== LOC100284286 (Succinate--CoA ligase) in Zea mays ==

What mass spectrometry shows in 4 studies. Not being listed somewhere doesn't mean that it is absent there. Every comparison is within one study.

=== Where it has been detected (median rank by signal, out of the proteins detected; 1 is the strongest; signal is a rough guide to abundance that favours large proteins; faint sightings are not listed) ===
- root (Zea mays with Herbaspirillum seropedicae) | no. 240 of 1000 (1 study)
- root | no. 300 of 1000 (2 studies, 220 to 380)
- leaf | no. 500 of 1400 (2 studies, 390 to 610)

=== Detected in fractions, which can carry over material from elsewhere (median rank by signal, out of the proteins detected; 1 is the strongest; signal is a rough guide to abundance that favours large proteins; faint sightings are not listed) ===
- root, soluble fraction | no. 330 of 1100 (1 study)

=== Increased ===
- Herbaspirillum seropedicae HRC54 inoculation vs uninoculated [roots of maize seedlings (var. Dekalb 7815) grown in CaCl2 solution]: 1.6× (n=3)